**Danio rerio Alpha-mannosidase 2C1 (man2c1)**

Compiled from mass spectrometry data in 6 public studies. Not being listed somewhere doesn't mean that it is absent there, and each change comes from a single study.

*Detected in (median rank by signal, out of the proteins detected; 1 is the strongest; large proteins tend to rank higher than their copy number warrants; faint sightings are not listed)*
gut | #320 of 480 (1 study)
larval trunk | #2300 of 6800 (1 study)
sperm | #2000 of 4700 (1 study)
PAC2 cells | #2600 of 6400 (1 study)
ventricle | #2600 of 5000 (1 study)
atrium | #2900 of 5300 (1 study)
embryo | #5000 of 7700 (1 study)